== Arabidopsis thaliana Protein PLASTID TRANSCRIPTIONALLY ACTIVE 16, chloroplastic (PTAC16) [Q9STF2] ==

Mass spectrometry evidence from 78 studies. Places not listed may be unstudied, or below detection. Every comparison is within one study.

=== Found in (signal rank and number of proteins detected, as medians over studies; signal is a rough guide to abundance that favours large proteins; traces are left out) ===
- leaf epidermis — no. 110 of 3700 (1 study)
- leaf — no. 100 of 2100 (17 studies, middle half 76 to 220)
- leaf epidermis (Arabidopsis thaliana with Fusarium graminearum) — no. 140 of 3600 (1 study)
- seedling — no. 200 of 3800 (20 studies, middle half 140 to 310)
- shoot — no. 230 of 4100 (6 studies, 77 to 460)
- whole plant — no. 270 of 4600 (5 studies, 160 to 2600)
- rosette — no. 210 of 2500 (5 studies, 77 to 650)
- seedling (Arabidopsis thaliana with Actinacidiphila cocklensis) — no. 220 of 2400 (1 study)
- seedling (Arabidopsis thaliana with Actinacidiphila bryophytorum) — no. 300 of 2400 (1 study)
- mature pollen — no. 1300 of 3700 (1 study)
- seed — no. 2200 of 7800 (1 study)
- dry seed — no. 1400 of 2800 (1 study)
- root — no. 2700 of 4700 (2 studies, 1300 to 4000)

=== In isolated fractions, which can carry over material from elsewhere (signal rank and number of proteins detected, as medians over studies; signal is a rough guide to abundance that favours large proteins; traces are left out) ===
- leaf nuclei, nuclear extract — no. 8 of 1600 (1 study)
- leaf, thylakoid BN-PAGE band 1 — no. 8 of 460 (1 study)
- leaf, thylakoid BN-PAGE band 2 — no. 13 of 440 (1 study)
- leaf, chloroplasts — no. 26 of 1400 (1 study)
- thylakoid, stroma lamellae — no. 18 of 410 (1 study)
- thylakoid, grana — no. 16 of 240 (1 study)
- chloroplasts — no. 48 of 2000 (2 studies, 35 to 61)
- leaf, thylakoid BN-PAGE band 3 — no. 24 of 380 (1 study)
- shoot, thylakoids — no. 63 of 2600 (1 study)
- leaf, plasmodesmata — no. 17 of 150 (1 study)
- leaf, cell wall — no. 67 of 2300 (1 study)
- leaf, thylakoid membranes — no. 48 of 1100 (3 studies, 43 to 67)
- leaf, ammonium sulfate fraction — no. 79 of 1300 (1 study)
- leaf, endogenous peptides — no. 38 of 210 (1 study)
- leaf, membranes — no. 210 of 2000 (2 studies, 150 to 280)
- inflorescence, nuclei-enriched extract — no. 820 of 3200 (1 study)
- seed, polysomes — no. 1100 of 5300 (1 study)
- seed, monosomes — no. 1200 of 6300 (1 study)

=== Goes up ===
- 12 h white light vs 0 h (etiolated) [whole seedlings of Arabidopsis thaliana Col-0 grown 3 days in the dark]: 2.2x (n=3)
- 24 h white light vs 0 h (etiolated) [whole seedlings of Arabidopsis thaliana Col-0 grown 3 days in the dark]: 8.1x (n=3)
- 48 h white light vs 0 h (etiolated) [whole seedlings of Arabidopsis thaliana Col-0 grown 3 days in the dark]: 17x (n=3)
- 72 h white light vs 0 h (etiolated) [whole seedlings of Arabidopsis thaliana Col-0 grown 3 days in the dark]: 27x (n=3)
- 96 h white light vs 0 h (etiolated) [whole seedlings of Arabidopsis thaliana Col-0 grown 3 days in the dark]: 30x (n=3)
- light-grown vs dark-grown [Arabidopsis thaliana cell suspension cultures]: quantified only in light (n=4)

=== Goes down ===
- combined high light and chilling stress (72 h) vs control conditions, in Col-0 [rosette leaves of Arabidopsis thaliana Col-0 plants]: 1.6x (n=3)
- iron deficiency vs control [rosette leaves of hydroponically grown Arabidopsis thaliana Col-0 plants]: 4.3x (n=4)
- simultaneous copper and iron deficiency vs control [rosette leaves of hydroponically grown Arabidopsis thaliana Col-0 plants]: 3.9x (n=4)
- hypk-1 mutant vs wild type [leaves of Arabidopsis thaliana plants]: 1.6x (n=3)
- amiNAA10 knockdown vs wild type [leaves of Arabidopsis thaliana]: 2.5x (n=3)
- amiNAA15 knockdown vs wild type [leaves of Arabidopsis thaliana]: 1.6x (n=3)
- gun1-101 clpc1 double mutant (20 days) vs wild type (11 days) [seedlings of Arabidopsis thaliana Col-0]: 2.2x (n=3)
- bpg2-2 mutant vs wild type [3-day-old Arabidopsis thaliana seedlings]: 1.6x (n=3)
- bpg2 mutant with heterozygous uS10c deletion vs wild type [3-day-old Arabidopsis thaliana seedlings]: 5.4x (n=3)
- 150 mM NaCl for 2 days vs untreated, in Col-0 [seedlings of Arabidopsis thaliana Col-0]: 3x (n=3)
- lincomycin vs untreated, in Col-0 [6-day-old Arabidopsis thaliana Col-0 seedlings]: 200x (n=3)
- lincomycin vs untreated, in gun1-102 mutant [6-day-old Arabidopsis thaliana gun1-102 mutant seedlings]: 240x (n=3)
- var1-1 mutant vs wild type, under cold stress at 12 °C [whole Arabidopsis thaliana plants]: 130x (n=3)
- proUBQ10::sfGFP-MfnG (OMY-producing) vs wild type [shoots of 14-day-old Arabidopsis thaliana seedlings grown on MS Gelzan plates]: 2x (n=3)
- nitrogen starvation vs control with nitrogen [Arabidopsis thaliana Col-0 plants]: 1.7x (n=4)
- nitrogen starvation vs control with nitrogen, in atg5 knockout [Arabidopsis thaliana plants]: 2x (n=4)
- carbon starvation vs control with carbon, in atg7 knockout [Arabidopsis thaliana plants]: 4x (n=4)
- nitrogen starvation vs control with nitrogen, in atg8 nine-gene mutant [Arabidopsis thaliana plants]: 1.8x (n=4)

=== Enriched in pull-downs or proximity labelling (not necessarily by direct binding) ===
- AP-3β-GFP pull-down vs GFP alone [anti-GFP pull-downs from 7-day-old Arabidopsis thaliana seedlings expressing AP-3β-GFP vs anti-GFP pull-downs from 7-day-old Arabidopsis thaliana seedlings expressing GFP]: 2x (n=2)
- ERC1-TurboID pull-down vs TurboID alone [streptavidin pull-downs of biotinylated proteins from Arabidopsis thaliana seedlings expressing TurboID]: 3.6x (n=3)
- AtMC3-GFP pull-down vs wild-type (no GFP) pull-down, both well-watered [anti-GFP pull-downs from 3-week-old Arabidopsis thaliana plants]: 2.5x (n=4)